# Chlorocebus sabaeus NUCB2 (Nucleobindin 2) [A0A0D9QXP0]

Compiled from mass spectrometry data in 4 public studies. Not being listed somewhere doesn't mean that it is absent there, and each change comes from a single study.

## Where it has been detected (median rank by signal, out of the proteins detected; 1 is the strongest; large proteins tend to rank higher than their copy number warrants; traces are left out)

  Vero E6 cells (Chlorocebus sabaeus with Severe acute respiratory syndrome coronavirus 2) [#470 of 4400 (3 studies, 430 to 1500)]
  Vero E6 cells [#600 of 5100 (2 studies, 530 to 660)]
  COS-7 cells [#1100 of 7900 (1 study)]